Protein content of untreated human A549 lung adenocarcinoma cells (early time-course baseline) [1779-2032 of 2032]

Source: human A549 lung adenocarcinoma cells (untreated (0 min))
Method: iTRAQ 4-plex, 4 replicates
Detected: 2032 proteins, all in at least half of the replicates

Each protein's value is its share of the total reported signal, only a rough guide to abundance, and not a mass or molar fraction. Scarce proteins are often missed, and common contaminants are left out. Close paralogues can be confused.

Gene name,Accession,Protein name,Abundance (ppm),Detected in
VPS4B,O75351,Vacuolar protein sorting-associated protein 4B,27,4/4
MAVS,Q7Z434,Mitochondrial antiviral-signaling protein,27,2/4
PTPN23,Q9H3S7,Tyrosine-protein phosphatase non-receptor type 23,27,2/4
LZIC,Q8WZA0,Protein LZIC,27,4/4
PPP4R2,Q9NY27,Serine/threonine-protein phosphatase 4 regulatory subunit 2,26,2/4
FAM50A,Q14320,Protein FAM50A,26,2/4
MRPL37,Q9BZE1,Large ribosomal subunit protein mL37,26,4/4
TP53BP1,Q12888,TP53-binding protein 1,26,4/4
MRPS34,P82930,Small ribosomal subunit protein mS34,26,4/4
MRPS9,P82933,Small ribosomal subunit protein uS9m,26,2/4
HTATSF1,O43719,17S U2 SnRNP complex component HTATSF1,26,4/4
DDRGK1,Q96HY6,DDRGK domain-containing protein 1,26,4/4
PPIH,O43447,Peptidyl-prolyl cis-trans isomerase H,26,2/4
DDX18,Q9NVP1,ATP-dependent RNA helicase DDX18,25,3/4
PRP4K,Q13523,Serine/threonine-protein kinase PRP4 homolog,25,2/4
MLPH,Q9BV36,Melanophilin,25,3/4
MYO5A,Q9Y4I1,Unconventional myosin-Va,25,3/4
RAB3GAP1,Q15042,Rab3 GTPase-activating protein catalytic subunit,25,4/4
RPE,Q96AT9,Ribulose-phosphate 3-epimerase,25,3/4
NRBP1,Q9UHY1,Nuclear receptor-binding protein,25,3/4
TPP2,P29144,Tripeptidyl-peptidase 2,25,4/4
FKBP5,Q13451,Peptidyl-prolyl cis-trans isomerase FKBP5,24,3/4
FAM114A1,Q8IWE2,Protein NOXP20,24,3/4
VTA1,Q9NP79,Vacuolar protein sorting-associated protein VTA1 homolog,24,4/4
DCPS,Q96C86,m7GpppX diphosphatase,24,4/4
NDUFB7,P17568,NADH dehydrogenase [ubiquinone] 1 beta subcomplex subunit 7,24,2/4
NUP50,Q9UKX7,Nuclear pore complex protein Nup50,24,4/4
ZW10,O43264,Centromere/kinetochore protein zw10 homolog,23,4/4
DNAJA3,Q96EY1,"DnaJ homolog subfamily A member 3, mitochondrial",23,4/4
KRR1,Q13601,KRR1 small subunit processome component homolog,23,2/4
OGA,O60502,Protein O-GlcNAcase,23,4/4
EXOSC7,Q15024,Exosome complex component RRP42,23,4/4
PRIM1,P49642,DNA primase small subunit,22,4/4
SCCPDH,Q8NBX0,Saccharopine dehydrogenase-like oxidoreductase,22,2/4
LGMN,Q99538,Legumain,22,3/4
NEMF,O60524,Ribosome quality control complex subunit NEMF,22,4/4
KPNA3,O00505,Importin subunit alpha-4,22,4/4
RRP1B,Q14684,Ribosomal RNA processing protein 1 homolog B,22,3/4
PNPO,Q9NVS9,Pyridoxine-5'-phosphate oxidase,22,3/4
AKR7L/AKR7A2,Q8NHP1,Aflatoxin B1 aldehyde reductase member 4,22,2/4
PFKL,P17858,"ATP-dependent 6-phosphofructokinase, liver type",21,3/4
SEH1L,Q96EE3,Nucleoporin SEH1,21,4/4
POP1,Q99575,Ribonucleases P/MRP protein subunit POP1,21,4/4
IRGQ,Q8WZA9,Immunity-related GTPase family Q protein,21,3/4
ENY2,Q9NPA8,Transcription and mRNA export factor ENY2,21,3/4
IKBKG,Q9Y6K9,NF-kappa-B essential modulator,21,2/4
CISD2,Q8N5K1,CDGSH iron-sulfur domain-containing protein 2,21,2/4
SRGAP2B/SRGAP2C/SRGAP2/…,P0DMP2,SLIT-ROBO Rho GTPase-activating protein 2B,21,2/4
NIFK,Q9BYG3,MKI67 FHA domain-interacting nucleolar phosphoprotein,21,3/4
NUP155,O75694,Nuclear pore complex protein Nup155,21,4/4
PTPN1,P18031,Tyrosine-protein phosphatase non-receptor type 1,21,2/4
COPS6,Q7L5N1,COP9 signalosome complex subunit 6,21,3/4
AGRN,O00468,Agrin,21,2/4
AP3D1,O14617,AP-3 complex subunit delta-1,20,4/4
FAHD1,Q6P587,"Oxaloacetate tautomerase FAHD1, mitochondrial",20,3/4
DDX24,Q9GZR7,ATP-dependent RNA helicase DDX24,20,2/4
RTF2,Q9BY42,Replication termination factor 2,20,2/4
PAPOLA/PAPOLB,P51003,Poly(A) polymerase alpha,20,2/4
HSPA14,Q0VDF9,Heat shock 70 kDa protein 14,20,4/4
SUPT6H,Q7KZ85,Transcription elongation factor SPT6,19,4/4
HNRNPH2,P55795,Heterogeneous nuclear ribonucleoprotein H2,19,3/4
RBM12B,Q8IXT5,RNA-binding protein 12B,19,3/4
WDR36,Q8NI36,WD repeat-containing protein 36,19,2/4
NRCAM,Q92823,Neuronal cell adhesion molecule,19,3/4
C12orf57,Q99622,Protein C10,19,4/4
SCAMP1,O15126,Secretory carrier-associated membrane protein 1,19,3/4
ABRACL,Q9P1F3,Costars family protein ABRACL,19,4/4
FIP1L1,Q6UN15,Pre-mRNA 3'-end-processing factor FIP1,19,2/4
STX8,Q9UNK0,Syntaxin-8,19,3/4
CRKL,P46109,Crk-like protein,19,3/4
SYNE1,Q8NF91,Nesprin-1,19,4/4
CNN3,Q15417,Calponin-3,19,3/4
LAMA5,O15230,Laminin subunit alpha-5,19,3/4
HEATR1,Q9H583,HEAT repeat-containing protein 1,19,3/4
UBE2K,P61086,Ubiquitin-conjugating enzyme E2 K,18,4/4
PAM16,Q9Y3D7,Mitochondrial import inner membrane translocase subunit TIM16,18,3/4
BCAR1,P56945,Breast cancer anti-estrogen resistance protein 1,18,4/4
P3H3,Q8IVL6,Prolyl 3-hydroxylase 3,18,4/4
RRP7A/RRP7BP,Q9Y3A4,Ribosomal RNA-processing protein 7 homolog A,18,3/4
TXLNA,P40222,Alpha-taxilin,18,2/4
COASY,Q13057,Bifunctional coenzyme A synthase,18,3/4
TM9SF2,Q99805,Transmembrane 9 superfamily member 2,18,3/4
DFFA,O00273,DNA fragmentation factor subunit alpha,18,4/4
IGF2R,P11717,Cation-independent mannose-6-phosphate receptor,18,2/4
DNM1/DNM3,Q05193,Dynamin-1,18,4/4
UPP1,Q16831,Uridine phosphorylase 1,18,2/4
L3HYPDH,Q96EM0,Trans-3-hydroxy-L-proline dehydratase,18,4/4
CCN1,O00622,CCN family member 1,18,2/4
RBBP9,O75884,Serine hydrolase RBBP9,18,3/4
NXN,Q6DKJ4,Nucleoredoxin,18,3/4
HERC4,Q5GLZ8,Probable E3 ubiquitin-protein ligase HERC4,18,2/4
PTGES,O14684,Prostaglandin E synthase,18,2/4
NPEPL1,Q8NDH3,Probable aminopeptidase NPEPL1,18,2/4
EPHB2,P29323,Ephrin type-B receptor 2,18,2/4
ARFGAP2,Q8N6H7,ADP-ribosylation factor GTPase-activating protein 2,17,4/4
MRPL1,Q9BYD6,Large ribosomal subunit protein uL1m,17,4/4
GTF3C3,Q9Y5Q9,General transcription factor 3C polypeptide 3,17,4/4
GPD2,P43304,"Glycerol-3-phosphate dehydrogenase, mitochondrial",17,4/4
OPA1,O60313,"Dynamin-like GTPase OPA1, mitochondrial",17,2/4
IFI35,P80217,Interferon-induced 35 kDa protein,17,4/4
UBR5,O95071,E3 ubiquitin-protein ligase UBR5,17,4/4
ISOC2,Q96AB3,Isochorismatase domain-containing protein 2,17,3/4
HS1BP3,Q53T59,HCLS1-binding protein 3,17,3/4
ROCK2,O75116,Rho-associated protein kinase 2,17,2/4
FNTA,P49354,Protein farnesyltransferase/geranylgeranyltransferase type-1 subunit alpha,17,4/4
BAG6,P46379,Large proline-rich protein BAG6,17,4/4
FANCI,Q9NVI1,Fanconi anemia group I protein,16,3/4
DHRS7,Q9Y394,Dehydrogenase/reductase SDR family member 7,16,4/4
OSBP,P22059,Oxysterol-binding protein 1,16,2/4
MEAK7,Q6P9B6,MTOR-associated protein MEAK7,16,4/4
ACADM,P11310,"Medium-chain specific acyl-CoA dehydrogenase, mitochondrial",16,4/4
NPTN,Q9Y639,Neuroplastin,16,2/4
GTF3C1,Q12789,General transcription factor 3C polypeptide 1,16,3/4
MRPL44,Q9H9J2,Large ribosomal subunit protein mL44,16,3/4
ACADSB,P45954,"Short/branched chain specific acyl-CoA dehydrogenase, mitochondrial",16,4/4
ADPGK,Q9BRR6,ADP-dependent glucokinase,16,4/4
PDS5A,Q29RF7,Sister chromatid cohesion protein PDS5 homolog A,16,2/4
CNOT1,A5YKK6,CCR4-NOT transcription complex subunit 1,16,2/4
NT5C2,P49902,Cytosolic purine 5'-nucleotidase,16,2/4
DR1,Q01658,Protein Dr1,16,3/4
DNMT1,P26358,DNA (cytosine-5)-methyltransferase 1,16,2/4
CHAMP1,Q96JM3,Chromosome alignment-maintaining phosphoprotein 1,15,2/4
UCK2,Q9BZX2,Uridine-cytidine kinase 2,15,3/4
ENOPH1,Q9UHY7,Enolase-phosphatase E1,15,4/4
GNE,Q9Y223,Bifunctional UDP-N-acetylglucosamine 2-epimerase/N-acetylmannosamine kinase,15,2/4
ILK,Q13418,Scaffold protein ILK,15,2/4
TRMT6,Q9UJA5,tRNA (adenine(58)-N(1))-methyltransferase non-catalytic subunit TRM6,15,3/4
MRPL38,Q96DV4,Large ribosomal subunit protein mL38,15,2/4
RAB1B/RAB1C,Q9H0U4,Ras-related protein Rab-1B,15,2/4
DRG2,P55039,Developmentally-regulated GTP-binding protein 2,15,4/4
GSDME,O60443,Gasdermin-E,15,3/4
C8orf33,Q9H7E9,UPF0488 protein C8orf33,15,2/4
GNPDA1,P46926,Glucosamine-6-phosphate deaminase 1,15,4/4
NDUFA13,Q9P0J0,NADH dehydrogenase [ubiquinone] 1 alpha subcomplex subunit 13,14,2/4
WASHC4,Q2M389,WASH complex subunit 4,14,3/4
PIN1,Q13526,Peptidyl-prolyl cis-trans isomerase NIMA-interacting 1,14,4/4
ENAH,Q8N8S7,Protein enabled homolog,14,2/4
SCAMP2,O15127,Secretory carrier-associated membrane protein 2,14,4/4
YY1,P25490,Transcriptional repressor protein YY1,14,2/4
XPNPEP1,Q9NQW7,Xaa-Pro aminopeptidase 1,14,3/4
GEMIN5,Q8TEQ6,Gem-associated protein 5,14,3/4
UGT1A9,O60656,UDP-glucuronosyltransferase 1A9,14,4/4
PPP4R3A,Q6IN85,Serine/threonine-protein phosphatase 4 regulatory subunit 3A,13,2/4
EMC2,Q15006,ER membrane protein complex subunit 2,13,4/4
UCHL5,Q9Y5K5,Ubiquitin carboxyl-terminal hydrolase isozyme L5,13,3/4
PNPLA6,Q8IY17,Patatin-like phospholipase domain-containing protein 6,13,4/4
POLD1,P28340,DNA polymerase delta catalytic subunit,13,4/4
THOC6,Q86W42,THO complex subunit 6,13,4/4
UTP3,Q9NQZ2,Something about silencing protein 10,13,3/4
ABCC2,Q92887,ATP-binding cassette sub-family C member 2,12,2/4
PSMF1,Q92530,Proteasome inhibitor PI31 subunit,12,3/4
PPIL4,Q8WUA2,Peptidyl-prolyl cis-trans isomerase-like 4,12,2/4
CLASP1/CLASP2,Q7Z460,CLIP-associating protein 1,12,3/4
GNPNAT1,Q96EK6,Glucosamine 6-phosphate N-acetyltransferase,12,3/4
PRPF4,O43172,U4/U6 small nuclear ribonucleoprotein Prp4,12,2/4
CAMK2G,Q13555,Calcium/calmodulin-dependent protein kinase type II subunit gamma,11,2/4
TIGAR,Q9NQ88,"Fructose-2,6-bisphosphatase TIGAR",11,3/4
MRPL4,Q9BYD3,Large ribosomal subunit protein uL4m,11,2/4
IPO11,Q9UI26,Importin-11,11,4/4
PITPNA,Q00169,Phosphatidylinositol transfer protein alpha isoform,11,4/4
LIMCH1,Q9UPQ0,LIM and calponin homology domains-containing protein 1,11,3/4
MRTO4,Q9UKD2,mRNA turnover protein 4 homolog,11,3/4
DIS3,Q9Y2L1,Exosome complex exonuclease RRP44,11,3/4
MAGT1,Q9H0U3,Dolichyl-diphosphooligosaccharide--protein glycosyltransferase subunit MAGT1,10,2/4
PLOD3,O60568,Multifunctional procollagen lysine hydroxylase and glycosyltransferase LH3,10,4/4
BTF3L4,Q96K17,Transcription factor BTF3 homolog 4,10,2/4
UBQLN2,Q9UHD9,Ubiquilin-2,10,2/4
IGFBP4,P22692,Insulin-like growth factor-binding protein 4,10,2/4
BPNT2,Q9NX62,"Golgi-resident adenosine 3',5'-bisphosphate 3'-phosphatase",9.9,3/4
CTNNBL1,Q8WYA6,Beta-catenin-like protein 1,9.9,2/4
TOR1AIP1,Q5JTV8,Torsin-1A-interacting protein 1,9.9,2/4
EDC4,Q6P2E9,Enhancer of mRNA-decapping protein 4,9.6,4/4
TOMM22,Q9NS69,Mitochondrial import receptor subunit TOM22 homolog,9.5,3/4
NT5E,P21589,5'-nucleotidase,9.5,4/4
SEC24A,O95486,Protein transport protein Sec24A,9.3,2/4
SLC25A12,O75746,"Electrogenic aspartate/glutamate antiporter SLC25A12, mitochondrial",9.3,3/4
MAPK3,P27361,Mitogen-activated protein kinase 3,9.2,2/4
GNAI2,P04899,Guanine nucleotide-binding protein G(i) subunit alpha-2,9.2,4/4
ZC3H14,Q6PJT7,Zinc finger CCCH domain-containing protein 14,9.1,4/4
CSTF1,Q05048,Cleavage stimulation factor subunit 1,9.1,2/4
MINPP1,Q9UNW1,Multiple inositol polyphosphate phosphatase 1,9,3/4
CASP8,Q14790,Caspase-8,8.9,2/4
ERBIN,Q96RT1,Erbin,8.8,3/4
GET3,O43681,ATPase GET3,8.8,3/4
FOCAD,Q5VW36,Focadhesin,8.5,2/4
HSP90AA4P,Q58FG1,Putative heat shock protein HSP 90-alpha A4,8.5,2/4
UROD,P06132,Uroporphyrinogen decarboxylase,8.3,3/4
FTO,Q9C0B1,Alpha-ketoglutarate-dependent dioxygenase FTO,8,2/4
EXOSC6,Q5RKV6,Exosome complex component MTR3,7.8,2/4
YME1L1,Q96TA2,ATP-dependent zinc metalloprotease YME1L1,7.8,2/4
CTR9,Q6PD62,RNA polymerase-associated protein CTR9 homolog,7.6,2/4
CD55,P08174,Complement decay-accelerating factor,7.6,2/4
CASP2,P42575,Caspase-2,7.6,2/4
MPI,P34949,Mannose-6-phosphate isomerase,7.5,2/4
EHD4,Q9H223,EH domain-containing protein 4,7.3,2/4
RFK,Q969G6,Riboflavin kinase,7.3,2/4
SH3GLB1/SH3GLB2,Q9Y371,Endophilin-B1,7.2,2/4
RSF1,Q96T23,Remodeling and spacing factor 1,7.2,2/4
HMOX2,P30519,Heme oxygenase 2,7.1,4/4
DNAJC10,Q8IXB1,DnaJ homolog subfamily C member 10,7.1,4/4
DNTTIP2,Q5QJE6,Deoxynucleotidyltransferase terminal-interacting protein 2,6.9,2/4
FAHD2A/FAHD2B,Q96GK7,"Oxaloacetate tautomerase FAHD2A, mitochondrial",6.9,2/4
NUP54,Q7Z3B4,Nucleoporin p54,6.9,2/4
ATL2,Q8NHH9,Atlastin-2,6.5,2/4
GPRC5A,Q8NFJ5,Retinoic acid-induced protein 3,6.4,3/4
RALB,P11234,Ras-related protein Ral-B,6.2,2/4
ACAD9,Q9H845,"Complex I assembly factor ACAD9, mitochondrial",6.1,3/4
TBC1D9B,Q66K14,TBC1 domain family member 9B,6.1,2/4
COPS7B,Q9H9Q2,COP9 signalosome complex subunit 7b,6,2/4
GPKOW,Q92917,G-patch domain and KOW motifs-containing protein,5.9,2/4
ABCD3,P28288,ATP-binding cassette sub-family D member 3,5.9,2/4
SMG1,Q96Q15,Serine/threonine-protein kinase SMG1,5.9,3/4
LRSAM1,Q6UWE0,E3 ubiquitin-protein ligase LRSAM1,5.8,2/4
KPNA6/KPNA5,O60684,Importin subunit alpha-7,5.6,3/4
HIBADH,P31937,"3-hydroxyisobutyrate dehydrogenase, mitochondrial",5.5,2/4
BCS1L,Q9Y276,Mitochondrial chaperone BCS1,5.5,2/4
VPS53,Q5VIR6,Vacuolar protein sorting-associated protein 53 homolog,5.4,3/4
ATP6V1D,Q9Y5K8,V-type proton ATPase subunit D,5.3,3/4
PRXL2A,Q9BRX8,Peroxiredoxin-like 2A,5.3,2/4
RHOT2/RHOT1,Q8IXI1,Mitochondrial Rho GTPase 2,5.2,2/4
SYMPK,Q92797,Symplekin,5.2,3/4
LTN1,O94822,E3 ubiquitin-protein ligase listerin,5,2/4
BROX,Q5VW32,BRO1 domain-containing protein BROX,5,2/4
CHUK,O15111,Inhibitor of nuclear factor kappa-B kinase subunit alpha,4.8,2/4
PUS7,Q96PZ0,Pseudouridylate synthase 7 homolog,4.8,2/4
ME3,Q16798,"NADP-dependent malic enzyme, mitochondrial",4.8,2/4
EIF2D,P41214,Eukaryotic translation initiation factor 2D,4.7,2/4
GIT1,Q9Y2X7,ARF GTPase-activating protein GIT1,4.6,3/4
SURF6,O75683,Surfeit locus protein 6,4.4,3/4
GLA,P06280,Alpha-galactosidase A,4.4,2/4
MRPL46,Q9H2W6,Large ribosomal subunit protein mL46,4.1,3/4
FAM98B,Q52LJ0,Protein FAM98B,4.1,2/4
ANXA8L1/ANXA8,Q5VT79,Annexin A8-like protein 1,4.1,2/4
MRPS11,P82912,Small ribosomal subunit protein uS11m,4,2/4
TTC4,O95801,Tetratricopeptide repeat protein 4,4,3/4
PARN,O95453,Poly(A)-specific ribonuclease PARN,4,2/4
CZIB,Q9NWV4,CXXC motif containing zinc binding protein,3.8,2/4
DDX50,Q9BQ39,ATP-dependent RNA helicase DDX50,3.6,2/4
DHX30,Q7L2E3,ATP-dependent RNA helicase DHX30,3.1,2/4
CADM1,Q9BY67,Cell adhesion molecule 1,2.9,2/4
PURA,Q00577,Transcriptional activator protein Pur-alpha,2.8,2/4
NXF1,Q9UBU9,Nuclear RNA export factor 1,2.7,2/4
ARPC5L,Q9BPX5,Actin-related protein 2/3 complex subunit 5-like protein,2.7,4/4
NAE1,Q13564,NEDD8-activating enzyme E1 regulatory subunit,2.5,3/4
SMNDC1,O75940,Survival of motor neuron-related-splicing factor 30,2.4,2/4
SYNPO,Q8N3V7,Synaptopodin,2.2,2/4
COL18A1,P39060,Collagen alpha-1(XVIII) chain,2,2/4
ZNRD2,O60232,Protein ZNRD2,1.9,2/4
LPCAT2,Q7L5N7,Lysophosphatidylcholine acyltransferase 2,1.6,2/4
ARMT1,Q9H993,Damage-control phosphatase ARMT1,1.6,2/4
FXR2,P51116,RNA-binding protein FXR2,1.5,2/4
CTBP1,Q13363,C-terminal-binding protein 1,1.1,2/4
ACSF3,Q4G176,"Malonate--CoA ligase ACSF3, mitochondrial",0.99,2/4
CASK,O14936,Peripheral plasma membrane protein CASK,0.61,2/4